Title: Vitis vinifera Xaa-Pro aminopeptidase (VIT_04s0023g01300)

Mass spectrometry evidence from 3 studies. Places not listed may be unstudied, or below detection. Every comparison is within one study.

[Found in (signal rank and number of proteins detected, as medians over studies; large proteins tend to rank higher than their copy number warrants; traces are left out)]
- berry skin (Vitis vinifera with Vitis berlandieri with Vitis riparia) [#150 of 1000 (1 study)]
- berry skin (Vitis vinifera with Vitis labrusca) [#150 of 820 (1 study)]
- berry skin [#180 of 1000 (1 study)]
- leaf petiole [#580 of 3900 (1 study)]
- leaf petiole (Vitis vinifera with Grapevine red blotch virus) [#670 of 4000 (1 study)]
- young leaf (Vitis vinifera with Grapevine red blotch virus) [#560 of 2400 (1 study)]
- young leaf [#570 of 2400 (1 study)]
- leaf [#1100 of 2900 (1 study)]
- leaf (Vitis vinifera with Grapevine red blotch virus) [#1100 of 3000 (1 study)]
- berry mesocarp [#790 of 1400 (1 study)]

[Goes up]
- veraison vs pre-veraison, in berry mesocarp of Niagara Rosada grapevine: 2.2× (n=3)

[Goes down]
- post-veraison vs veraison, in berry mesocarp of Niagara Rosada grapevine: 1.6× (n=3)